**Proteome of in vitro generated mouse CD8+ cytotoxic T cells (Ptpn6/Ptpn11 floxed controls) (rows 1–335 of 6042)**

Mouse splenocytes depleted of CD4+ T cells were activated with anti-CD3 and anti-CD28 antibodies plus IL-2 and IL-12, then expanded in IL-2 to give effector CD8+ cytotoxic T lymphocytes, which were harvested on day 7. These are control cells: they carry floxed alleles of the phosphatases Ptpn6 (SHP-1) and Ptpn11 (SHP-2) but no Cre recombinase, so both phosphatases are still expressed. The study used them as the reference for cells in which both genes were deleted in effector T cells.

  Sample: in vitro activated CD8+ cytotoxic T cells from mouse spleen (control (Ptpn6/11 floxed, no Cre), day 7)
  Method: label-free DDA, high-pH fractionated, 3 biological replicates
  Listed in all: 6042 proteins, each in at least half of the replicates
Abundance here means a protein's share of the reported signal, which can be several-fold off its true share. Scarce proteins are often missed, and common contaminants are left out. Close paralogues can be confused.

gene,abundance (%)
Actb,4.7
H4c1,1.8
Vim,1.5
Hsp90ab1,1.4
H2bc18,1.3
Eno1,1.3
Hspa8,1.2
Gapdh,1.2
Gzmb,1.1
Hist1h2af/Hist1h2ap/Hist1h2ao/…,1
Eef1a1,1
Myh9,0.97
Pkm,0.94
Gzma,0.8
Lcp1,0.79
Aldoa,0.77
Eef2,0.76
H1-2,0.74
Tuba1b,0.73
Ldha,0.68
Tubb4b/Tubb4a,0.6
Pgk1,0.59
H3c2/H3c1,0.56
Ppia,0.54
Ncl,0.53
Lgals1,0.53
Eif4a1,0.44
Pdia3,0.44
Anxa6,0.43
Hspa5,0.42
Coro1a,0.41
Cfl1,0.39
Npm1,0.39
Tmsb4x,0.37
Hsp90aa1,0.35
Tpi1,0.34
Ywhaz,0.33
H1-5,0.33
Hnrnpa2b1,0.32
Hnrnpk,0.32
Tpm3,0.32
Ahnak,0.31
Rps3,0.31
Ywhae,0.31
Hspd1,0.31
Fasn,0.3
Rpl4,0.3
Rpsa,0.28
Rps4x,0.28
Tubb5,0.28
Rps3a,0.28
Rpl3,0.27
Msn,0.27
Pfn1,0.27
Hsp90b1,0.26
Vcp,0.26
Tln1,0.26
Tagln2,0.25
H1-3,0.25
Hnrnpu,0.25
Rack1,0.25
Tkt,0.25
Rpl7a,0.25
Rplp0,0.24
Rps9,0.24
Rps27a/Ubb/Ubc,0.24
Uba1,0.24
Rps2,0.24
Atp5f1a,0.23
Slc25a5,0.23
Nme1,0.23
Ptma,0.23
Rps18,0.23
Anxa2,0.23
Cct8,0.22
Plec,0.22
Atp5f1b,0.22
Calm3/Calm2/Calm1,0.22
Rpl13,0.22
Mdh2,0.22
Rpl7,0.21
Flna,0.21
Hnrnpa3,0.2
H1-1,0.2
Rpl6,0.2
Cct3,0.2
Ran,0.2
Rps16,0.2
Eef1g,0.2
Rplp2,0.2
Hnrnpm,0.19
Pabpc1,0.19
Rpl8,0.19
Pgam1,0.19
Rps19,0.19
Calr,0.19
Ddx5,0.19
Lmnb1,0.19
Pa2g4,0.18
Rps13,0.18
Rps6,0.18
Pcna,0.18
Prdx1,0.18
Cap1,0.17
Cct2,0.17
Rpl10a,0.17
Rps8,0.17
Cct4,0.17
Eif5a/Eif5a2,0.16
Rps5,0.16
Cltc,0.16
Ddx21,0.16
Hspa9,0.16
Serbp1,0.16
Actbl2,0.16
Rps11,0.16
Top2a,0.16
Mybbp1a,0.16
Ptprc,0.16
Chd2,0.15
Rpl18,0.15
Clic1,0.15
Arhgdia,0.15
Stip1,0.15
Tcp1,0.14
Rpl12,0.14
Actn4,0.14
Eif3a,0.14
Cct5,0.14
P4hb,0.14
Mki67,0.14
Phgdh,0.14
Arhgdib,0.14
Rps7,0.13
Hspe1,0.13
Ybx1,0.13
H1-4,0.13
Hmgb2,0.13
Gpi,0.13
S100a6,0.13
Thy1,0.13
Eef1d,0.13
Rps25,0.12
Cct6a,0.12
Cct7,0.12
Wdr1,0.12
Rpl15,0.12
Rpl23,0.12
Actr3,0.12
Rps12,0.12
Hmgb1,0.12
Rpl11,0.12
Cad,0.12
Hnrnpl,0.12
Myl6,0.12
Hnrnpa1,0.12
Rpl5,0.12
Rpl13a,0.12
Hnrnpc,0.12
Hspa4,0.11
Pfkp,0.11
Rpl17,0.11
Snd1,0.11
Rps14,0.11
Rpl28,0.11
Stat1,0.11
Rpl27,0.11
Rps28,0.11
Rpl23a,0.11
Rpl34,0.11
Sfpq,0.11
Rpl14,0.11
Shmt2,0.1
Sod1,0.1
Lgals3,0.1
Pcbp2,0.1
Itgb2,0.1
Syncrip,0.1
Canx,0.1
Rpl30,0.1
Atic,0.1
Rpl10/Rpl10l,0.1
Mcm3,0.1
Rpl24,0.1
Rps10,0.1
Ahcy,0.1
Rps15a,0.1
Capzb,0.1
Rac2,0.1
Iqgap1,0.099
Ddx39a,0.099
Rpl35a,0.098
Psme1,0.097
Actr2,0.095
Pcbp1,0.095
Arpc2,0.094
Rpl19,0.093
Rpl35,0.093
Rpl32,0.093
Eprs1,0.092
S100a4,0.092
Got2,0.091
Pdcd6ip,0.091
Aco2,0.091
Eif2s3x/Eif2s3y,0.091
Vars1,0.091
Eif2s1,0.09
Sub1,0.09
Rpn1,0.09
Set,0.089
Psmd2,0.089
Eif3b,0.088
Eef1b,0.088
Itgal,0.087
Ddx3x/D1Pas1,0.087
Mif,0.087
Dnmt1,0.087
Ezr,0.086
H2-D1,0.086
Pdia4,0.086
Rpl18a,0.086
Rps17,0.085
Gdi2,0.085
Tpt1,0.085
Eif4g1,0.085
Dync1h1,0.084
Macroh2a1,0.083
Cndp2,0.083
Park7,0.083
Rps23,0.082
Ctsd,0.082
Gart,0.082
Ywhah,0.082
Rpl26,0.082
Hnrnpf,0.081
Psma1,0.081
Mcm7,0.08
Pdia6,0.08
Dhx9,0.079
Septin9,0.079
Rps20,0.079
Impdh2,0.079
Nme2,0.079
Arpc1b,0.079
Ppib,0.079
Cs,0.078
Mthfd1,0.078
Gvin1,0.077
Kpnb1,0.077
Myl12b/Myl9,0.077
Psat1,0.077
Dars1,0.077
Hnrnpd,0.077
Dut,0.076
Eif3c,0.076
Esyt1,0.075
Mcm6,0.075
Prpf8,0.075
Rpl31,0.075
Txn,0.074
Rps27,0.074
Copa,0.073
Hcls1,0.073
Rpl9,0.073
Tfrc,0.073
Mcm2,0.072
Fermt3,0.072
Ipo5,0.072
Ptbp1,0.072
Acly,0.071
Hnrnph1,0.071
Mcm5,0.07
Gimap4,0.07
Hyou1,0.068
Dpysl2,0.068
Hnrnpab,0.068
Sptan1,0.068
Nop56,0.068
Actg1,0.068
Akr1b1,0.067
Nono,0.067
Rps21,0.066
Gars1,0.066
Taldo1,0.065
Mcm4,0.065
Pgd,0.065
Rpl27a,0.065
Ppp1ca,0.064
Psma7,0.064
Lbr,0.064
Fkbp4,0.064
Anp32b,0.063
Psmc2,0.063
Capza2,0.063
Slc25a3,0.063
Rps24,0.063
Atp1a1,0.063
Phb2,0.062
Nudc,0.061
Fmnl1,0.061
Snrnp200,0.06
Rpl22,0.06
Tpm4,0.059
Mars1,0.059
Aars1,0.059
Hsph1,0.058
Mthfd1l,0.057
Kars1,0.057
Myo1g,0.057
Sf3b1,0.057
Rpl21,0.057
G3bp1,0.056
Arf1/Arf3/Arf2,0.056
Ranbp1,0.056
Gnai2,0.056
Septin7,0.056
Ppp2r1a,0.056
Atp8b4,0.056
Nherf1,0.055
Slc3a2,0.055
Psmd11,0.055
Rpn2,0.055
Ganab,0.055
Tpr,0.055
Pebp1,0.055
Vdac2,0.054
Eif2s2,0.054
Ppid,0.054
Bzw1,0.054
Ssb,0.054
Rps26,0.054
Srsf2,0.054
Cdc42,0.054
Gstp1/Gstp2,0.054
Sh3bgrl3,0.053

The cytotoxic granule proteases granzyme B and granzyme A rank among the most abundant proteins, as expected for armed effector CD8+ T cells. Glycolytic enzymes (enolase, GAPDH, pyruvate kinase, aldolase, lactate dehydrogenase, phosphoglycerate kinase, triosephosphate isomerase) are also prominent, in line with the glycolytic metabolism of activated T cells, alongside leukocyte cytoskeletal proteins such as plastin-2 and coronin-1A.